# Htatip2, Protein HTATIP2, Rattus norvegicus

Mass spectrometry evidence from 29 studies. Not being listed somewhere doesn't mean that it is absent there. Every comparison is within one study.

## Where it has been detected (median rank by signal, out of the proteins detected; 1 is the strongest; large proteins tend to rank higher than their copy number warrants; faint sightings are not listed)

- NR8383 cells | #960 of 6000 (1 study)
- prostate | #1000 of 3900 (1 study)
- INS-1E cells | #1700 of 10000 (1 study)
- RCS cells | #1300 of 3400 (1 study)
- PC12 cells | #1400 of 3600 (1 study)
- bone marrow mesenchymal stromal cells | #2700 of 7300 (1 study)
- INS-1 cells | #2300 of 5000 (1 study)
- kidney tubules | #2600 of 5900 (1 study)
- glomerulus | #2700 of 6200 (1 study)
- cultured neuronal cells | #2900 of 6300 (1 study)
- kidney | #3200 of 7600 (2 studies, 1900 to 4500)
- atrial cardiomyocytes | #2600 of 4400 (1 study)
- frontal cortex | #3000 of 5800 (2 studies, 2800 to 3300)
- liver | #2700 of 4300 (4 studies, 1800 to 2800)
- hippocampus | #4000 of 8500 (2 studies, 3900 to 4100)
- submandibular gland | #3000 of 4700 (1 study)
- spinal cord | #3600 of 6000 (2 studies, 2700 to 4400)
- cardiomyocytes | #3200 of 4700 (2 studies, 2700 to 3800)
- neurointermediate lobe of pituitary | #4200 of 7400 (2 studies, 3600 to 4700)

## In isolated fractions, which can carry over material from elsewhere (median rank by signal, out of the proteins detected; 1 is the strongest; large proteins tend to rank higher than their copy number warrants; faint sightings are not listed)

- INS-1E cells, membranes | #860 of 9300 (1 study)

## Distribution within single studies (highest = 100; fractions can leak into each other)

- fractions of INS-1E cells: membranes 100, whole 45, nucleus 16, cytoplasm 12

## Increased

- high-dose disulfiram vs control diet [liver of adult male Sprague-Dawley rats fed a standard diet]: 1.6-fold (n=8)
- Tbx18 transduction vs GFP transduction [neonatal rat ventricular myocytes in culture]: 1.5-fold (n=5)

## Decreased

- 7-day myotubes vs undifferentiated myoblasts [membrane-enriched fraction of rat L6 myoblast cell line differentiated into myotubes]: 1.6-fold (n=3)
- pregnancy (day 18 of gestation) vs non-pregnant [liver of adult female Wistar rats]: 1.6-fold (n=7)
- Torin1 vs untreated, wild type [rat RCS chondrosarcoma cells]: 1.6-fold (n=4)

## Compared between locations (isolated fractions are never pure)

- cytoplasm vs total lysate [Rattus norvegicus INS-1E cells]: 4.4-fold lower (n=3)
- membrane fraction vs total lysate [Rattus norvegicus INS-1E cells]: 1.8-fold higher (n=3)
- nucleus vs total lysate [Rattus norvegicus INS-1E cells]: 2.8-fold lower (n=3)